# dus2 Probable tRNA-dihydrouridine synthase 2 in Bacillus subtilis

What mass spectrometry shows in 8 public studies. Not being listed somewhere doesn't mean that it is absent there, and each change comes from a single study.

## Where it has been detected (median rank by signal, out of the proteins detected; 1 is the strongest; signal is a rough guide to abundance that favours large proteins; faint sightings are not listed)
• pellicle biofilm — #860 of 2500 (1 study)
• spores and germinating cells — #720 of 1500 (1 study)
• cultured cells — #790 of 1700 (6 studies, 510 to 1000)

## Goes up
• ymcA deletion vs (p)ppGpp0 parent, late exponential phase, in Bacillus subtilis 168 cells grown in LB: 1.7× (n=4)

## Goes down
• 3% ethanol (60 min) vs untreated, in Bacillus subtilis PY79 wild-type cells: 1.7× (n=3)
• 3% ethanol (60 min) vs untreated, in stressosome deletion strain, in Bacillus subtilis PY79 cells with clean deletion of rsbRA-rsbS and all other stressosome components: 1.7× (n=3)
• 3% ethanol (60 min) vs untreated, in rsbRA/rsbS stop-codon strain, in Bacillus subtilis PY79 cells with stop codons in rsbRA and rsbS and deletion of other stressosome components: 1.8× (n=3)
• 60 min at 54 °C vs before heat shock, wild type, in Bacillus subtilis cultures grown in LB medium at 37 °C: 2.9× (n=3)
• 30 min at 54 °C vs before heat shock, ymcA deletion, in Bacillus subtilis cultures grown in LB medium at 37 °C: 1.8× (n=3)